**Os07g0171100 protein (Os07g0171100), Oryza sativa [Q69LC0]**

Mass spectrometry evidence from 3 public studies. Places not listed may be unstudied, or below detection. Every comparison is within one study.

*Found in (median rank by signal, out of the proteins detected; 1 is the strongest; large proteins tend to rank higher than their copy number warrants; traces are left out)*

- seedling: #380 of 4200 (1 study)
- shoot: #790 of 4300 (1 study)
- shoot (Oryza sativa with Rhizoctonia solani): #820 of 4300 (1 study)
- leaf (Oryza sativa with Schizotetranychus oryzae): #290 of 510 (1 study)